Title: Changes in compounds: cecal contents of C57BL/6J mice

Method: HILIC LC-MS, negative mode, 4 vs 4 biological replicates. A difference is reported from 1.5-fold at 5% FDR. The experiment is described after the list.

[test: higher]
metabolite,fold_change,consistent_replicates
Glucuronic acid,39×,4/4
3-Hydroxybutyric acid,14×,4/4
Sorbitol,14×,4/4
Guanosine,14×,4/4
Isocitric acid,9.8×,4/4
Lactose,9.5×,4/4
Orotic acid,7×,4/4
Uridine,5.7×,4/4
Uric acid,5.1×,4/4
Inosine,4×,4/4
Citric acid,3.9×,4/4
Lactic acid,3.6×,4/4
Sucrose,3.1×,4/4
Cytidine,2.7×,4/4
Cystathionine,2.2×,3/3

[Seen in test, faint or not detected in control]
name,replicates_detected
Indoxyl sulfate,4/4

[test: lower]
compound,fold_change,consistent_replicates
2-Hydroxyglutaric acid,27×,4/4
Hypoxanthine,18×,4/4
Nicotinic acid,9.4×,4/4
Hexose,7.9×,4/4
Succinic acid,7.4×,4/4
Pantothenic acid,6.5×,4/4
Hydroxyphenylacetic acid,4.6×,4/4
Uracil,3.8×,4/4
Xanthine,3×,4/4
Aminoadipic acid,2.9×,4/4
Glycocholic acid,2.9×,4/4
3-Hydroxybenzoic acid,2.5×,4/4
Oxalic acid,2.1×,4/4
Adenine,2×,4/4
3-Methyladipic acid or Pimelic acid,1.9×,4/4

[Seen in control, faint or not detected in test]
compound,replicates_detected
Chenodeoxycholic acid,4/4
Lithocholic acid,4/4
Cholic acid,4/4
dTMP,4/4

The comparison: vancomycin vs placebo, both on high-fat diet. C57BL/6J mice were given vancomycin (1 g/L) or placebo in drinking water from 6 weeks of age and fed a 60%-fat diet from 7 to 11 weeks. Cecal contents were collected after a two-hour fast and polar metabolites measured by hydrophilic interaction LC-MS in negative ion mode. Oral vancomycin is poorly absorbed and depletes mainly Gram-positive gut bacteria.

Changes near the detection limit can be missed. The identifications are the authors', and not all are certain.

Several sugars, sugar acids and sugar alcohols that bacteria would normally ferment build up: glucuronic acid, sorbitol, lactose and sucrose. Hexose, by contrast, falls about 8-fold. Cholic, chenodeoxycholic and lithocholic acids are not detected with vancomycin. This fits a loss of the bacteria that deconjugate and further modify bile acids.